Title: Pseudomonas aeruginosa leuD – 3-isopropylmalate dehydratase small subunit [Q9HZA4]

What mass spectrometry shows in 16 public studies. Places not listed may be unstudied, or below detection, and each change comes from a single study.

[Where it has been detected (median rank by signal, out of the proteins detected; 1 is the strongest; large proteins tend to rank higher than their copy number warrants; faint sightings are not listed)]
cultured cells [#930 of 2700 (16 studies, middle half 580 to 1200)]
intracellular in epithelial cells (Pseudomonas aeruginosa with Homo sapiens) [#1200 of 4200 (1 study)]
cultured cells (Pseudomonas aeruginosa with Pseudomonas phage phiKZ) [#1700 of 3300 (1 study)]

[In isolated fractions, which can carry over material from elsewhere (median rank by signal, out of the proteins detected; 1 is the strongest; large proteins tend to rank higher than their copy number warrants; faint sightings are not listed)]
cultured cells, polyphosphate granule-enriched pellet [#210 of 720 (1 study)]

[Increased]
Pseudomonas aeruginosa UCBPP-PA14 cells in MOPS minimal medium; nutrient-replete growth vs 48 h nitrogen starvation: 3.3-fold (n=4)